Uncharacterized protein DKFZp686C11235 (DKFZp686C11235), Homo sapiens [Q6MZV7]

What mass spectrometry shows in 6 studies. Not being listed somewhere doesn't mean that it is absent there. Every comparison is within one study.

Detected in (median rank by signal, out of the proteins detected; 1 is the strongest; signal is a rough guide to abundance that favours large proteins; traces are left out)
* colon mucosa	no. 530 of 3100 (2 studies, 470 to 590)
* meninges	no. 630 of 2400 (1 study)
* nasal mucosa	no. 560 of 860 (1 study)
* meningioma	no. 1000 of 2100 (1 study)

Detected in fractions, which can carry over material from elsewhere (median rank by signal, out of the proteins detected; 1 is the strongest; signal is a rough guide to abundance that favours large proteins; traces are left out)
* NALM-6 cells, SMA-resistant membranes	no. 72 of 580 (1 study)
* K562 cells, SMA-resistant membranes	no. 120 of 710 (1 study)
* KG-1a cells, SMA-resistant membranes	no. 350 of 2700 (1 study)
* HL-60 cells, SMA-resistant membranes	no. 300 of 1400 (1 study)

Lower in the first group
* colorectal adenocarcinoma tissue of colorectal cancer patients vs colonic mucosa of colorectal cancer patients | colorectal adenocarcinoma vs matched benign colonic mucosa | 1.7x (n=15)
* skin biopsies of human volunteers and psoriasis patients | psoriatic lesional skin vs healthy skin | 2.1x (n=5)